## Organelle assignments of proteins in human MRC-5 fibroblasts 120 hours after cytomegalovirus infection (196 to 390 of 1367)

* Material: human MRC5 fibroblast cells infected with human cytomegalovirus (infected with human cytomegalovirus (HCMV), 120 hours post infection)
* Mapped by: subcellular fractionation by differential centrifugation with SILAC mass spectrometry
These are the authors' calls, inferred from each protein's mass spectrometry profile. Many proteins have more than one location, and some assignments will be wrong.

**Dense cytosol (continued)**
* RNH1
* RPL23
* RPL27A
* RPL35
* RPS11
* RPS13
* RPS14
* RPS2
* RPS20
* RPS25
* RPS3A
* RPS6
* RPS7
* RPS8
* RPS9
* RPSA
* RUVBL2
* SCRN1
* SNX3
* SNX6
* SRM
* SRP54
* SRSF1
* STAT1
* STRAP
* SYNCRIP
* TAF15
* TALDO1
* TCP1
* TGFBI	UniProt's location: secreted and extracellular space
* TNS3	UniProt's location: cell junction and focal adhesion
* TPT1
* TUBA4A
* TUBB
* TUBB3
* TUBB4B
* TUBB6
* UBA1
* UBE2D3	UniProt's location: cell membrane and endosome membrane
* UGDH
* USP14
* VIM
* WARS1
* XPO1
* YARS1

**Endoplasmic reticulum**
* ABHD12
* ABHD16A
* ACSL3
* ADAM10	UniProt's location: cell membrane and Golgi
* ADPGK	UniProt's location: secreted
* AEBP1	UniProt's location: secreted and cytoplasm
* AGPAT3
* AGRN	UniProt's location: secreted and extracellular space
* ALDH3A2
* ALG1
* ANKLE2
* APMAP
* APP
* ARL6IP1
* ARL6IP5
* ARL8B	UniProt's location: late endosome membrane and lysosome
* ASPH
* ATL2
* ATL3
* ATP13A1
* ATP2A2
* ATP2C1	UniProt's location: Golgi
* ATP6AP1
* ATP6AP2
* ATP6V0A2	UniProt's location: cell membrane and endosome membrane
* ATP6V1H	UniProt's location: cytoplasmic vesicle and clathrin-coated vesicle membrane
* ATRN	UniProt's location: cell membrane and secreted
* AUP1
* BCAP31
* BRI3BP	UniProt's location: mitochondrion
* C1GALT1
* CALR
* CALU
* CANX
* CCDC134
* CCDC47
* CCPG1	UniProt's location: cytoplasmic granule membrane
* CCZ1	UniProt's location: lysosome
* CERS2
* CES2
* CHID1	UniProt's location: secreted and lysosome
* CHPF	UniProt's location: Golgi and cytoplasm
* CHPF2	UniProt's location: Golgi
* CISD2
* CKAP4
* CLCC1
* CLEC11A	UniProt's location: cytoplasm and secreted
* CLPTM1
* CLPTM1L
* CNPY3
* COL12A1	UniProt's location: secreted and extracellular space
* COL1A2	UniProt's location: secreted and extracellular space
* COL4A1	UniProt's location: secreted and extracellular space
* COL4A2	UniProt's location: secreted and extracellular space
* COL6A1	UniProt's location: secreted and extracellular space
* COL6A2	UniProt's location: secreted and extracellular space
* COLGALT1
* COMT	UniProt's location: cytoplasm and cell membrane
* CPD	UniProt's location: cell membrane
* CRELD1
* CRELD2
* CRTAP	UniProt's location: secreted and extracellular space
* CYB5A
* CYB5B	UniProt's location: mitochondrion
* CYBC1
* CYP20A1
* CYP2S1
* CYP51A1
* DAD1
* DCAKD
* DDOST
* DEGS1
* DGAT1
* DHCR24
* DHCR7
* DHRS1
* DHRS7
* DHRS7B
* DKK3	UniProt's location: secreted
* DNAJB11
* DNAJB9
* DNAJC1
* DNAJC10
* DNAJC3
* DPM1
* DPM3
* DYNC1I2	UniProt's location: cytoplasm and cytoskeleton
* ECM1	UniProt's location: secreted and extracellular space
* EDEM3
* EGFR
* EI24
* ELMOD2
* EMC1
* EMC10
* EMC2
* EMC3
* EMC4
* EMC6
* EMC7
* EMC8
* EMILIN1	UniProt's location: secreted and extracellular space
* ENDOD1	UniProt's location: secreted
* EOGT
* EPHX1
* ERAP1
* ERG28
* ERLEC1
* ERO1A
* ERO1B
* ERP29
* ERP44
* ESYT1
* ESYT2
* EXT2
* FAF2
* FAT1	UniProt's location: cell membrane and nucleus
* FBLN1	UniProt's location: secreted and extracellular space
* FDFT1
* FKBP10
* FKBP11
* FKBP14
* FKBP4	UniProt's location: cytoplasm and cytosol
* FKBP7
* FKBP9
* FNDC3A	UniProt's location: Golgi
* FNDC3B
* FSTL1	UniProt's location: secreted
* GALNT7	UniProt's location: Golgi
* GANAB
* GGCX
* GOSR2
* GPAA1
* GPAT4
* GPR89B	UniProt's location: Golgi
* GPX7	UniProt's location: secreted
* GXYLT1
* H6PD
* HACD2
* HACD3
* HLA-C
* HMOX1
* HMOX2
* HSD17B12
* HSP90B1
* HSPA13
* HSPA5
* HSPA6
* HTATIP2	UniProt's location: cytoplasm
* HYOU1
* IGFBP4	UniProt's location: secreted